# D-Aspartic acid

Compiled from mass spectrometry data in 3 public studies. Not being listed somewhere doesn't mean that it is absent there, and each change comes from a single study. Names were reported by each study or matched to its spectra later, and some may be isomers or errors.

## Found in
- urine (Homo sapiens): 1 study
- A549 cells (Homo sapiens): 1 study
- A549 cells (Homo sapiens with Rickettsia parkeri): 1 study
- liver (Mus musculus): 1 study